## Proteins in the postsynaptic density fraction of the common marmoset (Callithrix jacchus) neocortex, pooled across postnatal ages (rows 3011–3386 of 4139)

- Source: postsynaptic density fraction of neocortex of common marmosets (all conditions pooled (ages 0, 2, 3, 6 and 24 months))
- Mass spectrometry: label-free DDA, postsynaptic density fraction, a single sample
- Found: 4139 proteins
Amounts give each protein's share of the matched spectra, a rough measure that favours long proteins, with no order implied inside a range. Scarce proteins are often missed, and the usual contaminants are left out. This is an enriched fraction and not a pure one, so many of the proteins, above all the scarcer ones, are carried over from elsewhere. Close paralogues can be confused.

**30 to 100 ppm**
double-stranded RNA-binding protein Staufen homolog 2-like (gi1060931399); LOW QUALITY PROTEIN: TRIO and F-actin-binding protein (gi1060937298); C-Jun-amino-terminal kinase-interacting protein 2 (gi1060937684); LOW QUALITY PROTEIN: pleckstrin homology domain-containing family B member 1 (gi1060942454); isoaspartyl peptidase/L-asparaginase (gi1060943853); ubiquitin-like protein fubi and ribosomal protein S30 (gi1060944094); zinc finger protein 598 (gi1060945497); mothers against decapentaplegic homolog 2 isoform X1 (gi1060948901); pleckstrin homology domain-containing family A member 2 (gi1060950210).
SH3 domain-containing RING finger protein 3 (gi1060951273); translation initiation factor IF-2, mitochondrial isoform X1 (gi1060952177); fibroblast growth factor 12 isoform X1 (gi1060953833); 60 kDa SS-A/Ro ribonucleoprotein isoform X1 (gi1060959474); LOW QUALITY PROTEIN: voltage-dependent calcium channel beta subunit-associated regulatory protein (gi1060959851); prefoldin subunit 2 isoform X1 (gi1060960659); lysophosphatidylcholine acyltransferase 1 (gi1060962342); rab5 GDP/GTP exchange factor isoform X1 (gi1060962420); tyrosine-protein kinase Fer isoform X1 (gi1060964550).
glycogen [starch] synthase, muscle (gi1060971473); ceramide synthase 1 (gi1060972526); GRAM domain-containing protein 1A isoform X1 (gi1060975796); small glutamine-rich tetratricopeptide repeat-containing protein alpha isoform X1 (gi1060976120); NADH dehydrogenase [ubiquinone] 1 subunit C1, mitochondrial (gi1060979128); H/ACA ribonucleoprotein complex subunit 1 isoform X1 (gi1060979910); ankyrin repeat and SAM domain-containing protein 1A (gi1060985495); mitochondrial antiviral-signaling protein (gi1060992084); dephospho-CoA kinase domain-containing protein (gi1060995863).
RNA-binding protein Musashi homolog 2 isoform X1 (gi1060997619); cytohesin-1 isoform X1 (gi1060999653); RNA binding protein fox-1 homolog 3 isoform X3 (gi1060999707); pre-mRNA-processing factor 40 homolog A isoform X2 (gi1061004401); cyclin-Y-like protein 1 (gi1061006028); LOW QUALITY PROTEIN: histone deacetylase 4 (gi1061007456); cytosolic acyl coenzyme A thioester hydrolase (gi1061008261); disabled homolog 1 isoform X1 (gi1061011755); synaptophysin-like protein 1 isoform X1 (gi1061014415).
solute carrier family 2, facilitated glucose transporter member 3 (gi1061016309); LOW QUALITY PROTEIN: prickle-like protein 1 (gi1061016492); monocarboxylate transporter 2 isoform X1 (gi1061017270); CCR4-NOT transcription complex subunit 2 isoform X1 (gi1061017402); protein phosphatase 1 regulatory subunit 3F (gi1061019510); membrane magnesium transporter 1 (gi1061020702); serine palmitoyltransferase 1 (gi296189811); LOW QUALITY PROTEIN: SH2 domain-containing protein 3C (gi296190882); mitoguardin-2 (gi296190975).
pyridoxal phosphate phosphatase (gi296191836); putative polypeptide N-acetylgalactosaminyltransferase-like protein 3 (gi296192194); leucine-rich repeat transmembrane neuronal protein 2 (gi296192870); colorectal mutant cancer protein isoform X1 (gi296193955); 60S ribosomal protein L26-like (gi296194351); mimitin, mitochondrial (gi296194516); CDKN2A-interacting protein isoform X1 (gi296195094); transmembrane anterior posterior transformation protein 1 homolog isoform X1 (gi296196842); ADP-ribosyl cyclase/cyclic ADP-ribose hydrolase 1 (gi296196852).
diacylglycerol kinase theta (gi296197050); reticulon-4-interacting protein 1, mitochondrial isoform X2 (gi296198911); adenosylhomocysteinase isoform X1 (gi296199786); adapter molecule crk isoform X1 (gi296201050); DNA polymerase subunit gamma-2, mitochondrial isoform X1 (gi296201828); TATA-binding protein-associated factor 2N isoform X1 (gi296201980); proteasome subunit beta type-6 isoform X1 (gi296202288); fructosamine-3-kinase (gi296203470); katanin p60 ATPase-containing subunit A-like 1 isoform X1 (gi296203645).
dnaJ homolog subfamily C member 10 (gi296204362); secretogranin-2 (gi296205716); YTH domain-containing family protein 2 (gi296207262); palmitoyl-protein thioesterase 1 (gi296207603); UMP-CMP kinase isoform X1 (gi296207885); 39S ribosomal protein L32, mitochondrial (gi296209136); glycine--tRNA ligase isoform X1 (gi296209313); heme-binding protein 1 (gi296210924); gamma-aminobutyric acid receptor-associated protein-like 1 (gi296211017).
COP9 signalosome complex subunit 7a (gi296211207); 5'-nucleotidase domain-containing protein 3 (gi296212723); sortilin-related receptor (gi296216435); lysosomal Pro-X carboxypeptidase isoform X1 (gi296216949); LIM and senescent cell antigen-like-containing domain protein 1 isoform X2 (gi296223215); uncharacterized protein C1orf21 homolog (gi296229549); 26S proteasome non-ATPase regulatory subunit 7 (gi296231472); U6 snRNA-associated Sm-like protein LSm4 isoform X1 (gi296233291); transmembrane protein 143 (gi296234254).
N-acetyltransferase 14 (gi296234659); COP9 signalosome complex subunit 3 isoform X1 (gi296237129); essential MCU regulator, mitochondrial (gi296237918); phosphatidate cytidylyltransferase 2 isoform X3 (gi390462417); stathmin-3 (gi390462809); zinc finger CCCH-type antiviral protein 1 (gi390467083); dnaJ homolog subfamily B member 12 isoform X1 (gi390472316); ubiquilin-2 (gi390479839); huntingtin (gi391852050).
ketosamine-3-kinase (gi532204521); peroxisomal acyl-coenzyme A oxidase 1 isoform b (gi532205103); VPS10 domain-containing receptor SorCS2 precursor (gi532207841); tensin-1 (gi532216343); myc box-dependent-interacting protein 1 isoform 6 (gi532218493); hyaluronan and proteoglycan link protein 3 precursor (gi532271198); CD99 antigen-like protein 2 isoform 5 precursor (gi532278352); death-associated protein kinase 3 (gi532327831); heat shock protein 75 kDa, mitochondrial isoform 1 precursor (gi532332439).
serrate RNA effector molecule homolog isoform a (gi532341483); protein tweety homolog 1 isoform 2 (gi532342779); uncharacterized protein C4orf52 (gi532438303); 28S ribosomal protein S6, mitochondrial (gi532439107); E3 ubiquitin-protein ligase PDZRN3 (gi532442639); modulator of apoptosis 1 (gi532449955); NEDD4-like E3 ubiquitin-protein ligase WWP2 isoform WWP2-FL (gi532504712); metastasis-associated protein MTA2 (gi532506883); platelet-activating factor acetylhydrolase IB subunit beta isoform a (gi532507082).
receptor-type tyrosine-protein phosphatase N2 isoform 1 precursor (gi532511420); mesoderm development candidate 1 (gi532512368); cadherin-18 isoform 1 preproprotein (gi532513182); long-chain-fatty-acid--CoA ligase 4 isoform 2 (gi532514450); nucleoporin NUP188 homolog (gi532515180); CREB-regulated transcription coactivator 1 isoform 3 (gi532519246); phosphatidylinositol 5-phosphate 4-kinase type-2 gamma isoform a (gi532522874); PRA1 family protein 2 (gi532524166); spermatogenesis-associated protein 2 (gi532524314).
formin-binding protein 1 isoform X1 (gi675639679); potassium channel subfamily T member 1 (gi675640063); nucleosome assembly protein 1-like 5 (gi675648599); nucleoporin p54 isoform X1 (gi675649003); stromal interaction molecule 2 isoform X1 (gi675649911); tumor protein D53 isoform X3 (gi675654138); utrophin isoform X1 (gi675654710); leucine-rich repeat transmembrane protein FLRT3 (gi675656243); trafficking protein particle complex subunit 1 (gi675658250).
stromal cell-derived factor 2 isoform X1 (gi675659787); wiskott-Aldrich syndrome protein family member 2 (gi675668901); late secretory pathway protein AVL9 homolog isoform X1 (gi675672078); 2-oxoglutarate dehydrogenase, mitochondrial isoform X3 (gi675672395); TRPM8 channel-associated factor 1 isoform X1 (gi675674579); 17-beta-hydroxysteroid dehydrogenase type 6 (gi675680372); ubiquitin carboxyl-terminal hydrolase 15 isoform X1 (gi675680812); ankyrin repeat and sterile alpha motif domain-containing protein 1B isoform X3 (gi675682382); cAMP-regulated phosphoprotein 19 (gi675687346).
mitochondrial import inner membrane translocase subunit Tim8 B (gi675693784); FAD-dependent oxidoreductase domain-containing protein 1 isoform X1 (gi675695138); UBX domain-containing protein 1 isoform X1 (gi675701818); cdc42 effector protein 2 (gi675702516); Bardet-Biedl syndrome 1 protein isoform X1 (gi675702882); protein TFG isoform X1 (gi675732583); double-strand-break repair protein rad21 homolog (gi675736786); ribonuclease UK114 (gi675737386); serotransferrin (gi675739694).
HIG1 domain family member 1A, mitochondrial (gi675741524); lysM and putative peptidoglycan-binding domain-containing protein 1 (gi675742704); ubiquilin-4 (gi675744018); transgelin-2 isoform X1 (gi675744695); calcium/calmodulin-dependent protein kinase type 1G isoform X1 (gi675749535).

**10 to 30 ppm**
RNA-binding protein 26 isoform X1 (gi1060933428); LOW QUALITY PROTEIN: G-protein-signaling modulator 1 (gi1060936347); alpha-(1,6)-fucosyltransferase isoform X1 (gi1060939916); spermatogenesis-defective protein 39 homolog isoform X1 (gi1060940272); LOW QUALITY PROTEIN: ras-related protein Rab-6A (gi1060942451); neuron navigator 2 isoform X3 (gi1060943055); neutral alpha-glucosidase AB (gi1060943880); LOW QUALITY PROTEIN: coiled-coil domain-containing protein 85B (gi1060944177); serine/threonine-protein phosphatase 6 regulatory subunit 3 isoform X1 (gi1060944358); phosphorylase b kinase gamma catalytic chain, liver/testis isoform (gi1060946391); glutamate receptor ionotropic, delta-1 (gi1060946676); transmembrane 9 superfamily member 3 (gi1060947523); ubiquitin domain-containing protein 1 isoform X1 (gi1060947554); ras-related protein Rab-27B (gi1060949030); mRNA cap guanine-N7 methyltransferase (gi1060950358); CDK5 and ABL1 enzyme substrate 1 (gi1060950660); pumilio homolog 2 isoform X1 (gi1060952924); integrin beta-1-binding protein 1 isoform X1 (gi1060953090); cadherin EGF LAG seven-pass G-type receptor 3 (gi1060954222); PX domain-containing protein kinase-like protein isoform X1 (gi1060954700); potassium voltage-gated channel subfamily KQT member 3 (gi1060955949); upstream-binding protein 1 isoform X1 (gi1060958620); acyl-CoA:lysophosphatidylglycerol acyltransferase 1 isoform X1 (gi1060960912); transmembrane and coiled-coil domains protein 2 (gi1060961464); rap guanine nucleotide exchange factor 6 isoform X1 (gi1060964276).
receptor expression-enhancing protein 5 isoform X1 (gi1060964499); cadherin-12 (gi1060966116); C-Maf-inducing protein (gi1060966890); probable D-lactate dehydrogenase, mitochondrial isoform X1 (gi1060966945); ATP-dependent RNA helicase DDX19B isoform X1 (gi1060967013); UPF0183 protein C16orf70 homolog (gi1060967540); breast cancer anti-estrogen resistance protein 1 isoform X4 (gi1060967875); hepatoma-derived growth factor-related protein 2 isoform X1 (gi1060974427); secretory carrier-associated membrane protein 4 (gi1060976175); casein kinase I (gi1060976267); LOW QUALITY PROTEIN: BMP-2-inducible protein kinase (gi1060980979); LOW QUALITY PROTEIN: tau-tubulin kinase 1 (gi1060983700); LOW QUALITY PROTEIN: 1-acyl-sn-glycerol-3-phosphate acyltransferase alpha (gi1060985191); dimethyladenosine transferase 1, mitochondrial (gi1060989287); LOW QUALITY PROTEIN: protein SOGA1 (gi1060991114); C-Jun-amino-terminal kinase-interacting protein 4 isoform X1 (gi1060997785); sphingomyelin phosphodiesterase 4 (gi1061002054); band 4.1-like protein 5 isoform X1 (gi1061004972); SH3 domain-binding protein 4 (gi1061007328); E3 ubiquitin-protein ligase MIB2 isoform X1 (gi1061009716); coiled-coil domain-containing protein 28B (gi1061010760); AMP deaminase 2 (gi1061012647); nudC domain-containing protein 3 (gi1061013351); R3H domain-containing protein 2 isoform X2 (gi1061017174); PRKC apoptosis WT1 regulator protein (gi1061017522).
FUN14 domain-containing protein 2 (gi1061019482); LOW QUALITY PROTEIN: phosphorylase b kinase regulatory subunit alpha, liver isoform (gi1061020155); SLIT and NTRK-like protein 2 (gi1061020906); LOW QUALITY PROTEIN: FERM and PDZ domain-containing protein 3 (gi1061021030); ephrin-B2 (gi296188950); 39S ribosomal protein L50, mitochondrial (gi296190427); mitochondrial tRNA-specific 2-thiouridylase 1 isoform X1 (gi296192066); ribosome maturation protein SBDS (gi296192188); probable histidine--tRNA ligase, mitochondrial isoform X1 (gi296192943); neuron-specific protein family member 2 (gi296193606); annexin A5 (gi296195660); leucine-rich repeat LGI family member 2 (gi296196787); Kv channel-interacting protein 4 isoform X1 (gi296196805); cytosol aminopeptidase (gi296196829); leucine-rich repeat and fibronectin type-III domain-containing protein 2 (gi296198099); KH domain-containing, RNA-binding, signal transduction-associated protein 2 isoform X1 (gi296198498); failed axon connections homolog isoform X1 (gi296198834); splicing factor 3B subunit 5 (gi296199395); acetyl-CoA acetyltransferase, cytosolic (gi296199557); LOW QUALITY PROTEIN: cation-independent mannose-6-phosphate receptor (gi296199566); NSFL1 cofactor p47 isoform X1 (gi296199982); U2 small nuclear ribonucleoprotein B'' (gi296200240); protein transport protein Sec23B (gi296200282); cystatin-C (gi296200362); dnaJ homolog subfamily C member 5 isoform X3 (gi296200936).
nuclear pore complex protein Nup88 isoform X1 (gi296202332); SWI/SNF-related matrix-associated actin-dependent regulator of chromatin subfamily E member 1 isoform X1 (gi296202790); NF-kappa-B inhibitor-interacting Ras-like protein 2 (gi296202910); ribosomal protein 63, mitochondrial (gi296203529); ubiquitin-fold modifier 1 (gi296203759); BTB/POZ domain-containing protein KCTD4 (gi296203837); UBX domain-containing protein 4 (gi296204899); tomoregulin-2 (gi296205121); small ubiquitin-related modifier 1 (gi296205284); splicing factor 45 (gi296206115); voltage-dependent L-type calcium channel subunit beta-2 isoform X1 (gi296206248); U5 small nuclear ribonucleoprotein 40 kDa protein isoform X1 (gi296207296); ras-related GTP-binding protein C (gi296207548); protein mago nashi homolog (gi296207995); GPI-anchor transamidase isoform X1 (gi296208303); methylosome protein 50 isoform X1 (gi296208827); RUN domain-containing protein 3B isoform X1 (gi296209776); protein C12orf4 homolog (gi296211136); vesicle-associated membrane protein 1 (gi296211174); calsyntenin-3 (gi296211261); copine-8 isoform X1 (gi296211462); dendrin (gi296211552); electroneutral sodium bicarbonate exchanger 1 (gi296211691); SPRY domain-containing protein 3 (gi296211788); vezatin isoform X2 (gi296212606).
UHRF1-binding protein 1-like isoform X1 (gi296212671); pleckstrin homology domain-containing family O member 2 (gi296213459); ATP-dependent Clp protease ATP-binding subunit clpX-like, mitochondrial isoform X1 (gi296213478); la-related protein 6 (gi296213596); microfibrillar-associated protein 1 (gi296213837); tyrosine-protein kinase receptor TYRO3 (gi296214112); lysophospholipid acyltransferase LPCAT4 (gi296214307); activator of 90 kDa heat shock protein ATPase homolog 1 isoform X1 (gi296215612); fasciculation and elongation protein zeta-1 (gi296216564); remodeling and spacing factor 1 isoform X1 (gi296216988); LOW QUALITY PROTEIN: phosphatidylinositol 4-phosphate 3-kinase C2 domain-containing subunit alpha (gi296217670); cleavage stimulation factor subunit 3 isoform X1 (gi296217861); ras and Rab interactor 1 (gi296218846); LOW QUALITY PROTEIN: beta-1,4-glucuronyltransferase 1 (gi296218850); AH receptor-interacting protein isoform X1 (gi296218936); 28S ribosomal protein S16, mitochondrial (gi296220386); ATP-dependent RNA helicase SUPV3L1, mitochondrial isoform X1 (gi296220503); uncharacterized protein C18orf8 homolog isoform X1 (gi296222389); endoplasmic reticulum lectin 1 isoform X1 (gi296223855); tumor suppressor candidate 2 (gi296225291); leucine-rich repeats and immunoglobulin-like domains protein 1 (gi296225613); protein O-glucosyltransferase 1 (gi296226200); N-terminal EF-hand calcium-binding protein 1 (gi296226883); protein S100-A1 (gi296228925); ragulator complex protein LAMTOR2 isoform X1 (gi296229144).
28S ribosomal protein S14, mitochondrial (gi296229727); vesicle-associated membrane protein 4 (gi296229800); TIP41-like protein (gi296229871); ER membrane protein complex subunit 10 isoform X1 (gi296234431); cleavage stimulation factor subunit 2 isoform X1 (gi296235968); macrophage migration inhibitory factor (gi296236904); synaptogyrin-1 (gi296236925); LOW QUALITY PROTEIN: arginine and glutamate-rich protein 1 (gi390457526); peptidyl-prolyl cis-trans isomerase H isoform X1 (gi390465805); FERM domain-containing protein 5 isoform X1 (gi390468605); LOW QUALITY PROTEIN: ankyrin repeat domain-containing protein 63 (gi390468746); metal transporter CNNM1 isoform X1 (gi390473012); glutathione S-transferase omega-1 (gi390473138); eukaryotic translation initiation factor 5B isoform X3 (gi390474120); cytochrome c oxidase copper chaperone (gi390475475); dimethyladenosine transferase 2, mitochondrial isoform X1 (gi390477571); eukaryotic peptide chain release factor GTP-binding subunit ERF3A isoform X1 (gi390477613); ephrin type-A receptor 6 isoform X1 (gi390478060); ATP synthase subunit epsilon, mitochondrial (gi532201705); brain and acute leukemia cytoplasmic protein isoform 1 (gi532203273); TBC1 domain family member 15 isoform 1 (gi532206833); solute carrier family 22 member 17 isoform a (gi532207647); translocation protein SEC63 homolog (gi532219353); UV excision repair protein RAD23 homolog B isoform 1 (gi532219447); ATP-binding cassette sub-family B member 9 isoform 1 (gi532272634).
ATP-binding cassette sub-family B member 10, mitochondrial (gi532276862); protein FAM91A1 (gi532277482); disintegrin and metalloproteinase domain-containing protein 10 precursor (gi532277762); MAGUK p55 subfamily member 3 (gi532289174); testican-2 isoform 2 precursor (gi532290454); carboxyl-terminal PDZ ligand of neuronal nitric oxide synthase protein isoform 1 (gi532328943); potassium voltage-gated channel subfamily H member 1 isoform 1 (gi532333915); COUP transcription factor 2 isoform a (gi532340847); ras GTPase-activating protein 2 (gi532343139); voltage-dependent L-type calcium channel subunit alpha-1C isoform 9 (gi532346839); trafficking protein particle complex subunit 12 (gi532439311); protein RCC2 (gi532442491); mitochondrial-processing peptidase subunit alpha precursor (gi532450155); programmed cell death protein 6 isoform 1 (gi532501925); proteasome subunit beta type-3 (gi532502369); tetratricopeptide repeat protein 9B (gi532503030); ETS domain-containing transcription factor ERF (gi532503121); phospholipid scramblase 3 (gi532504236); pannexin-1 (gi532505559); transmembrane protein 201 isoform 1 (gi532507549); abhydrolase domain-containing protein FAM108B1 isoform 2 precursor (gi532508388); uncharacterized protein KIAA0195 (gi532509699); bcl10-interacting CARD protein (gi532510549); AMSH-like protease (gi532515044); acid-sensing ion channel 2 isoform MDEG2 (gi532516970).
FERM, RhoGEF and pleckstrin domain-containing protein 2 (gi532518700); ATP-binding cassette sub-family B member 8, mitochondrial (gi532518884); cytoplasmic FMR1-interacting protein 2 (gi532522512); cullin-1 (gi532523500); serine/threonine-protein kinase STK11 (gi532524050); uncharacterized protein KIAA1671 homolog (gi675640784); aminoacyl tRNA synthase complex-interacting multifunctional protein 2 isoform X1 (gi675642653); ubiquitin-conjugating enzyme E2 D2 isoform X2 (gi675643272); LOW QUALITY PROTEIN: Golgi to ER traffic protein 4 homolog (gi675643989); dmX-like protein 1 isoform X1 (gi675644902); hydroxymethylglutaryl-CoA synthase, cytoplasmic (gi675646167); SLAIN motif-containing protein 2 isoform X1 (gi675649586); LOW QUALITY PROTEIN: cytoplasmic polyadenylation element-binding protein 2 (gi675650134); actin-binding LIM protein 2 isoform X3 (gi675650309); acyl-coenzyme A thioesterase 13 (gi675650911); cullin-9 isoform X1 (gi675652694); costars family protein ABRACL (gi675654620); cadherin-22 (gi675656938); rRNA methyltransferase 3, mitochondrial (gi675657603); replication protein A 70 kDa DNA-binding subunit isoform X4 (gi675657722); peptidyl-tRNA hydrolase 2, mitochondrial isoform X1 (gi675659206); synergin gamma isoform X1 (gi675659365); mitochondrial chaperone BCS1 isoform X1 (gi675665752); non-homologous end-joining factor 1 isoform X1 (gi675665799); protein FAM102B (gi675671547).
ragulator complex protein LAMTOR5 (gi675671687); NAC-alpha domain-containing protein 1 isoform X1 (gi675672426); cyclin-dependent kinase 14 isoform X1 (gi675673418); CCR4-NOT transcription complex subunit 4 isoform X1 (gi675675193); nesprin-2 (gi675690601); methylmalonate-semialdehyde dehydrogenase [acylating], mitochondrial (gi675691489); mitochondrial basic amino acids transporter (gi675692644); glutathione S-transferase P isoform X2 (gi675703178); serine/threonine-protein kinase SMG1 isoform X1 (gi675706498); major vault protein isoform X2 (gi675707324); inorganic pyrophosphatase (gi675709105); transforming growth factor-beta receptor-associated protein 1 (gi675719231); U4/U6.U5 tri-snRNP-associated protein 2 isoform X1 (gi675720207); echinoderm microtubule-associated protein-like 4 isoform X1 (gi675722589); vacuolar protein sorting-associated protein 8 homolog isoform X1 (gi675725787); inositol monophosphatase 1 (gi675734313); propionyl-CoA carboxylase beta chain, mitochondrial (gi675739532); DNA-binding protein SATB1 isoform X3 (gi675740242); myomegalin isoform X1 (gi675741781); protein SMG7 isoform X1 (gi675745512); 39S ribosomal protein L55, mitochondrial (gi675749823); copine-2 isoform X1 (gi675751317); transmembrane protein 50B isoform X1 (gi675754902); calponin-1 isoform X1 (gi675758093); voltage-dependent calcium channel gamma-7 subunit (gi675763886).
PDZ domain-containing protein 11 isoform X1 (gi675767606); mitochondrial dynamics protein MID51 (gi675775509).